Bacteroides thetaiotaomicron BT_2801, Inositol-1-monophosphatase

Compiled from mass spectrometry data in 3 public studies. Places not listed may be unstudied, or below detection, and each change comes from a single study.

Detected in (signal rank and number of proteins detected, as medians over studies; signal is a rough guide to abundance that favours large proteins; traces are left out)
- cultured cells — rank 910 of 1500 (1 study)
- cultured cells (Bacteroides thetaiotaomicron with Agathobacter rectalis) — rank 1400 of 2000 (1 study)

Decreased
- bamH deletion vs wild type [total membrane fraction of Bacteroides thetaiotaomicron VPI-5482 cultured anaerobically in rich medium]: quantified only in wild type (n=3)